**Rattus norvegicus Tubulointerstitial nephritis antigen-like (Tinagl1) [Q9EQT5]**

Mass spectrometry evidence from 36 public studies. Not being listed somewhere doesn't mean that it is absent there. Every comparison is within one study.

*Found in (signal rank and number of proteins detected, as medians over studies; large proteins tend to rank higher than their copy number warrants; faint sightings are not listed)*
- glomerulus | #130 of 6200 (1 study)
- biotube graft | #240 of 1600 (1 study)
- kidney tubules | #810 of 5900 (1 study)
- colon | #470 of 1800 (1 study)
- skeletal muscle | #1000 of 3400 (1 study)
- submandibular gland | #1300 of 4700 (1 study)
- heart | #1500 of 4500 (6 studies, 690 to 2500)
- lung | #1900 of 5100 (3 studies, 1600 to 5500)
- kidney | #1700 of 4000 (6 studies, 1300 to 2400)
- heart left ventricle | #1700 of 3900 (1 study)
- cardiomyocytes | #2300 of 5500 (1 study)
- medial amygdala | #2200 of 4500 (1 study)
- prostate | #2200 of 3900 (1 study)
- liver | #2300 of 4100 (3 studies, 1900 to 2300)
- brain | #2800 of 5700 (2 studies, 2200 to 3400)
- spinal cord | #3000 of 5500 (2 studies, 2700 to 3300)
- neurointermediate lobe of pituitary | #3700 of 7800 (1 study)
- atrial cardiomyocytes | #2800 of 4400 (1 study)
- trigeminal ganglion | #3300 of 4800 (1 study)
- testis | #3700 of 5600 (1 study)
- hippocampus | #4600 of 8500 (2 studies, 4200 to 5100)
- primitive heart tube | #4300 of 7100 (1 study)
- bone marrow mesenchymal stromal cells | #4900 of 7300 (1 study)

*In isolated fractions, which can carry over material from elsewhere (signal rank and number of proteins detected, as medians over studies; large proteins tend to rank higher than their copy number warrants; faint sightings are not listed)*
- adrenal cortex, extracellular matrix | #8 of 170 (1 study)

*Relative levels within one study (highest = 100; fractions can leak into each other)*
- skeletal muscle 100, kidney 76, lung 59, testis 17

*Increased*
- bile acid diet (1% w/w, 10 days) vs control diet — colonic epithelial cells isolated from male Wistar Munich rats — 1.3-fold (n=5)
- Tbx18 transduction vs GFP transduction — neonatal rat ventricular myocytes in culture — 3.9-fold (n=5)

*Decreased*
- doxorubicin vs saline — hearts of young Sprague-Dawley rats, males and females pooled — 1.5-fold (n=6)
- collagenase (24 h) vs untreated — precision-cut liver slices from adult Wistar rats cultured ex vivo — 5.7-fold (n=3)
- collagenase plus benzonase (24 h) vs untreated — precision-cut liver slices from adult Wistar rats cultured ex vivo — 5.3-fold (n=3)

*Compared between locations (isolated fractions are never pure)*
- outer fraction vs inner fraction — decellularized extracellular matrix from adult Sprague-Dawley rat adrenal cortex — 8.8-fold lower (n=6)
- tubules vs glomeruli, after ex vivo perifusion — Rattus norvegicus — 6.2-fold lower (n=3)
- testis vs kidney — Rattus norvegicus — 4.3-fold lower (n=4)